== Atlastin-1 (Atl1) in Mus musculus ==

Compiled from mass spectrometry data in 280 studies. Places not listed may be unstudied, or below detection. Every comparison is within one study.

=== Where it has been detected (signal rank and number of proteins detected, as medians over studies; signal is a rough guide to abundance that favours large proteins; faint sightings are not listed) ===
corpus callosum — #330 of 5100 (2 studies, 20 to 640)
caudate putamen — #200 of 1500 (1 study)
ventral mesencephalon — #220 of 1500 (1 study)
medial forebrain bundle — #220 of 1500 (1 study)
thalamus — #440 of 5200 (2 studies, 240 to 630)
hippocampal neurons — #530 of 7300 (2 studies, 360 to 690)
medial prefrontal cortex — #340 of 2400 (1 study)
oocytes and preimplantation embryos — #370 of 2600 (1 study)
prefrontal cortex — #570 of 5600 (4 studies, 520 to 760)
MII oocytes — #580 of 5200 (3 studies, 330 to 810)
2-cell embryo — #350 of 1800 (2 studies)
cultured hippocampal neurons — #560 of 4400 (1 study)
late 2-cell embryo — #620 of 5200 (2 studies, 460 to 770)
germinal vesicle oocytes — #530 of 3800 (2 studies, 480 to 580)
late 1-cell embryo — #650 of 5200 (2 studies, 550 to 750)
ventral tegmental area — #520 of 3200 (1 study)
brain — #630 of 4400 (45 studies, middle half 460 to 830)
forebrain excitatory neurons — #670 of 4700 (1 study)
cortex — #500 of 2500 (5 studies, 400 to 1100)
cerebral cortex — #670 of 4400 (16 studies, middle half 550 to 830)
1-cell embryo — #460 of 2000 (2 studies, 390 to 520)
metaphase II oocytes — #420 of 1600 (1 study)
hippocampal graft (Homo sapiens with Mus musculus) — #920 of 7600 (1 study)
4-cell embryo — #440 of 1700 (4 studies, 360 to 740)
nucleus accumbens — #460 of 1700 (4 studies, 260 to 530)
dorsal root ganglion — #990 of 7900 (3 studies, 600 to 1000)
cortico-hippocampal neurons — #730 of 3800 (1 study)
primary neurons — #1100 of 9200 (1 study)
striatum — #830 of 4700 (11 studies, middle half 570 to 920)
frontal cortex — #800 of 4200 (3 studies, 730 to 1600)
hypothalamus — #800 of 3900 (9 studies, middle half 620 to 850)
hippocampus — #820 of 4100 (47 studies, middle half 600 to 950)
quadriceps muscle — #750 of 3100 (1 study)
8-cell embryo — #600 of 1900 (4 studies, 400 to 1100)
oocytes — #640 of 2000 (7 studies, 210 to 3300)
mixed forebrain culture — #850 of 3300 (1 study)
motor cortex — #720 of 2100 (1 study)
midbrain — #1200 of 5100 (1 study)
brainstem — #1200 of 5000 (2 studies, 960 to 1400)
cortical neurons — #1300 of 5200 (8 studies, middle half 980 to 1500)
hippocampal CA pyramidal cell layer — #1200 of 3800 (1 study)
hippocampal slice culture — #800 of 1800 (1 study)
spinal cord — #1100 of 3300 (5 studies, 1100 to 1400)
kidney glomerulus — #1800 of 8800 (1 study)
olfactory bulb — #1200 of 3600 (3 studies, 1200 to 2500)
cerebellum — #1600 of 5500 (9 studies, middle half 1200 to 1800)
cortical neurons (Mus musculus with West Nile virus) — #1500 of 4800 (1 study)
full-grown oocytes — #1200 of 3200 (2 studies, 830 to 1600)
inhibitory forebrain neurons — #1300 of 3800 (1 study)
round spermatids — #1700 of 6100 (2 studies, 1400 to 2000)
forebrain — #1500 of 4700 (2 studies, 810 to 2200)
cerebral microvessels — #1100 of 2300 (1 study)
embryonic cerebral cortex — #1800 of 6200 (2 studies, 1400 to 2300)
morula — #1400 of 3300 (3 studies, 710 to 1400)
dentate gyrus — #1700 of 4700 (1 study)
sciatic nerve — #2000 of 6400 (5 studies, 920 to 2400)
dentate gyrus granule cell layer — #1500 of 3700 (1 study)
colon — #2500 of 9400 (2 studies, 1800 to 3200)
liver sinusoidal endothelial cells — #2100 of 6500 (1 study)
testis — #2100 of 5900 (5 studies, 2000 to 3500)
neural retina — #2300 of 6200 (2 studies, 1900 to 2700)
liver endothelial cells — #2000 of 4100 (1 study)
nucleus pulposus — #2000 of 4300 (1 study)
retina — #2300 of 4800 (7 studies, 1400 to 3200)
cortical cultures (Mus musculus with Human alphaherpesvirus 1) — #2100 of 4100 (1 study)
Purkinje cells — #1800 of 2600 (1 study)
peripheral nerve — #1900 of 2900 (1 study)
kidney tubules — #2900 of 6600 (1 study)
pancreatic islets — #3300 of 8400 (3 studies, 3200 to 3500)
embryo head — #3200 of 7400 (1 study)
mini-oocytes — #2900 of 6000 (1 study)
cortical cultures — #2400 of 4200 (1 study)
brain endothelial cells — #3000 of 6400 (2 studies, 2500 to 3500)
Neuro-2a cells — #3300 of 7200 (2 studies, 2600 to 3900)
B16 cells — #2900 of 5600 (1 study)
B16-F10 cells — #3400 of 7400 (1 study)
circle of Willis — #2600 of 4000 (1 study)
podocytes — #3500 of 7400 (1 study)
neocortex — #3000 of 5100 (1 study)
right ventricle — #3100 of 5100 (1 study)
NSC-34 cells — #3500 of 6300 (1 study)
cardiomyocytes — #3400 of 5800 (2 studies, 2900 to 3900)
glomerulus — #3500 of 6200 (2 studies, 2700 to 4400)
left atrium — #3300 of 5300 (2 studies, 3200 to 3400)
right atrium — #3400 of 5500 (2 studies, 3200 to 3500)
microglia — #3600 of 6000 (3 studies, 2900 to 4500)
embryonic fibroblasts — #3900 of 6900 (3 studies, 1900 to 4600)
colon (Mus musculus with Citrobacter rodentium) — #3200 of 4700 (1 study)
left ventricle — #3300 of 4900 (1 study)
cortical astrocytes — #4000 of 6500 (1 study)
bEnd.3 cells — #3700 of 5600 (1 study)
lung fibroblasts — #4200 of 7100 (1 study)
spermatocytes — #4400 of 7000 (1 study)
thoracic aorta — #4900 of 7900 (1 study)
spermatogonia — #4800 of 7300 (1 study)
large intestine — #5000 of 7300 (1 study)
glomeruli — #5800 of 9700 (1 study)
visceral adipose tissue — #6000 of 8700 (1 study)

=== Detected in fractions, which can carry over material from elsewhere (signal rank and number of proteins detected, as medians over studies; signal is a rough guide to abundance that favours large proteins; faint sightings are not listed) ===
forebrain, integral membranes — #170 of 1900 (1 study)
hippocampus, autophagic vesicles — #200 of 1800 (1 study)
cortical neurons, membranes — #210 of 1900 (1 study)
brain, synaptoneurosomes — #360 of 4300 (1 study)
cerebral cortex, synaptoneurosomes — #410 of 5500 (2 studies, 340 to 480)
brain, membranes — #390 of 3900 (3 studies, 310 to 730)
cerebral cortex, synaptosomes — #500 of 6400 (2 studies, 490 to 500)
brain, synaptic vesicles — #370 of 3100 (1 study)
hippocampus, FACS-sorted mossy fiber synaptosomes — #340 of 2400 (1 study)
cortical neuron neurites, neurites — #480 of 4500 (1 study)
hippocampus, synaptic membranes — #390 of 2900 (1 study)
cerebral cortex, cytosol — #770 of 8200 (1 study)
prefrontal cortex, synaptic membranes — #490 of 3100 (1 study)
brain, extracellular vesicles — #550 of 3700 (1 study)
hippocampus, synaptosomes — #640 of 4900 (4 studies, 560 to 790)
hippocampus, P2 membrane fraction — #490 of 2900 (1 study)
hippocampus, cytosol — #820 of 7800 (1 study)
striatum, synaptosomes — #860 of 7800 (1 study)
brain, synaptosomes — #420 of 1800 (1 study)
striatum, synaptic membranes — #510 of 2700 (2 studies, 420 to 600)
cortical neuron soma, soma — #760 of 5800 (1 study)
synaptosomes — #620 of 3000 (1 study)
striatum synaptosomes, synaptosomes — #590 of 2500 (1 study)
cerebellum, synaptic membranes — #660 of 3000 (1 study)
inferior colliculus, synaptosome-enriched P2 fraction — #940 of 4700 (1 study)
frontal cortex, synaptosomes — #790 of 2800 (1 study)
brain, mitochondria — #840 of 3100 (1 study)
retina, membranes — #1100 of 4200 (1 study)
brain microvessels, microvascular fragments — #2300 of 9100 (1 study)

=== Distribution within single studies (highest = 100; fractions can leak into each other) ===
2-cell embryo 100, 4-cell embryo 92, 1-cell embryo 92, 8-cell embryo 90, down to blastocyst 6
brain 100, liver 24, kidney 20
4-cell embryo 100, late 2-cell embryo 92, late 1-cell embryo 89, MII oocytes 88, down to blastocyst 21
cerebral cortex 100, hippocampus 82, cerebellum 41
brain 100, liver 25, kidney 21
brain 100, large intestine 7, stomach 7, subcutaneous white adipose tissue 6, down to lung 5
dorsal root ganglion 100, dorsal spinal cord 96, sciatic nerve 39, paw skin 6
frontal cortex 100, striatum 84, tectum 82, hippocampus 80, down to cerebellum 38

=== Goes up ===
Compound 27 Elovl1 inhibitor (7 days) vs vehicle [membrane fraction of bone marrow cells from INR leukemic mice co-cultured with bone marrow endothelial cells]: 1.6-fold (n=3)
Elp3 knockout vs control, both with 50 nM rapamycin [mouse EPP2 pancreatic cancer cells with doxycycline-induced Cas9]: 1.5-fold (n=5)
hepatocyte-specific Atg7 knockout vs control [cytoplasmic fraction of livers from 3-month-old C57BL/6 mice]: 4.5-fold
hepatocyte Atg7 knockout with p62 S351A vs control [cytoplasmic fraction of livers from 3-month-old C57BL/6 mice]: 7.5-fold
tirapazamine-resistant subline (kept in 5 µM tirapazamine) vs parental line [mouse MH22a hepatoma cells]: 1.3-fold (n=3)
E15.5 vs E14 [neocortex lysate of CD-1 mice]: 3.2-fold (n=3)
postnatal day 5 vs day 2 [oocytes isolated from mouse ovaries]: 2.6-fold (n=6)
postnatal day 10 vs day 5 [oocytes isolated from mouse ovaries]: 1.6-fold (n=6)
postnatal day 15 vs day 10 [oocytes isolated from mouse ovaries]: 1.5-fold (n=6)
beta-cell Vps41 knockout vs floxed control [pancreatic islets of female mice]: 1.7-fold (n=3)
early pachytene vs zygotene spermatocytes [sorted male germ cells from mouse testis]: 1.7-fold (n=3)
early diplotene vs late pachytene spermatocytes [sorted male germ cells from mouse testis]: 1.5-fold (n=3)
high-fat diet vs control diet [subcutaneous white adipose tissue of adult male C57BL/6 mice]: 1.8-fold (n=6)

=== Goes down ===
8-cell embryo vs 4-cell embryo [mouse oocytes and preimplantation embryos]: 1.5-fold (n=3)
blastocyst vs full-grown oocyte [blastocysts from C57BL/6J female x PWK/PhJ male mice, cultured in vitro from 8-cell embryos vs full-grown oocytes of C57BL/6J female mice]: 31-fold (n=2)
wild-type C. rodentium-attached cells (6 dpi) vs uninfected [EpCAM+ colonic epithelial cells sorted from distal colon of C57BL/6 mice]: 2.6-fold (n=3)
CRM12 C. rodentium-attached cells (6 dpi) vs uninfected [EpCAM+ colonic epithelial cells sorted from distal colon of C57BL/6 mice]: 2.3-fold (n=3)
wild-type Citrobacter rodentium infection vs uninfected [intestinal epithelial cells isolated from the colon of mice]: 1.6-fold (n=2)
4F mini-oocytes (day 21) vs in vivo fully grown oocytes [oocyte-like cells (mini-oocytes) induced in culture from mouse embryonic stem cells vs fully grown oocytes collected from ovaries of mice]: 2.8-fold (n=3)
8F mini-oocytes (day 21) vs in vivo fully grown oocytes [oocyte-like cells (mini-oocytes) induced in culture from mouse embryonic stem cells vs fully grown oocytes collected from ovaries of mice]: 2.7-fold (n=3)
morula vs 8-cell embryo [mouse oocytes and pre-implantation embryos, zona pellucida removed]: 2.3-fold (n=2)
NHWD870 (4 mg/kg, 3 weeks) vs untreated [testis of six-week-old male C57 mice]: 1.3-fold (n=3)

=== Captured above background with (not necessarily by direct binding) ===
astrocyte TurboID endfoot pull-down vs tdTomato control pull-down, both LPS-injected [streptavidin pull-downs of biotinylated proteins from isolated cortical blood vessels of adult mice with astrocyte-specific AAV expression]: quantified only in TurboID LPS (n=3)
APEX2 labeling vs APEX2-negative control [streptavidin pull-downs from medial forebrain bundle of adult mice with APEX2 expressed in dopaminergic neurons]: 3.4-fold (n=4)
Pdzd8-3xHA knock-in pull-down vs wild-type (untagged) pull-down [anti-HA pull-downs from neocortex of postnatal day 10 mice]: 10-fold (n=3)
APEX2 labeling vs APEX2-negative control [streptavidin pull-downs from ventral midbrain of adult mice with APEX2 expressed in dopaminergic neurons]: 7.4-fold (n=4)

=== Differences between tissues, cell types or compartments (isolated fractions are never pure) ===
brain capillary fraction vs whole brain lysate [Mus musculus]: 5.3-fold lower (n=4)
isolated brain endothelial cells vs full brain tissue [Mus musculus]: 11-fold lower (n=4)
cerebellum vs hippocampus, males [Mus musculus synaptic membranes]: 1.8-fold lower (n=4)
cerebellum vs frontal cortex [Mus musculus]: 2.6-fold lower (n=8)
kidney vs brain [Mus musculus]: 5-fold lower (n=2)
kidney vs brain [Mus musculus]: 4.8-fold lower (n=2)
liver vs brain [Mus musculus]: 4.2-fold lower (n=2)
liver vs brain [Mus musculus]: 4.1-fold lower (n=2)

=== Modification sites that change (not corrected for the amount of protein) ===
S10 phosphorylation (Q8BH66): HBSS starvation (1 h) vs fed DMEM, in ULK1-re-expressing cells [ULK1/ULK2 double knockout mouse embryonic fibroblasts]: 1.8-fold lower (n=5)
S10 phosphorylation (Q8WXF7): 4OHT induction of cRAF-ErT2 (2 h) vs non-induced, both with DMSO [Erk1-knockout, Erk2-null mouse embryonic stem cells expressing analogue-sensitive Erk2 Q103A and inducible cRAF-ErT2]: 1.5-fold higher (n=3)
S15 phosphorylation (Q8BH66): high KCl (56 mM, 5 min) vs low KCl (5.6 mM, 5 min) [cultured hippocampal neurons from mouse embryos (DIV21)]: 1.9-fold higher (n=4)
S15 phosphorylation (Q8BH66): pilocarpine-induced status epilepticus vs mock treatment, both 4 h after, diazepam given to both [hippocampus of adult male C57BL/6N mice]: 1.6-fold lower (n=4)
S15+S18 phosphorylation (Q8BH66): TrkC D240A;D242A knock-in vs wild type [cortex of 4-6 week-old mice]: 1.5-fold higher (n=4)
S18 phosphorylation (Q8BH66): TrkC D240A;D242A knock-in vs wild type [cortex of 4-6 week-old mice]: 1.5-fold higher (n=4)
S23 phosphorylation (Q8BH66): high KCl (56 mM, 5 min) vs low KCl (5.6 mM, 5 min) [cultured hippocampal neurons from mouse embryos (DIV21)]: 1.9-fold higher (n=4)
S23 phosphorylation (Q8BH66): 450 mOsm/l medium vs 350 mOsm/l control, both at 37 °C [quiescent primary lung fibroblasts from mice, grown to confluence in culture]: 1.7-fold higher (n=2)